# Macaca fascicularis ACTN1 Alpha-actinin-1

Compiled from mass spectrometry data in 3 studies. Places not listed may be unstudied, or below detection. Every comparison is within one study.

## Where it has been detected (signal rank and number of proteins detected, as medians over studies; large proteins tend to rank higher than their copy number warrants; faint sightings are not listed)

• cerebral cortex: no. 78 of 5300 (1 study)
• spinal cord: no. 280 of 5200 (1 study)
• liver: no. 1000 of 4300 (1 study)

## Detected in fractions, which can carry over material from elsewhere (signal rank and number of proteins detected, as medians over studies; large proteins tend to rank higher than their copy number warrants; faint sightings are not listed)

• cerebral cortex, synaptosomes: no. 1100 of 7900 (1 study)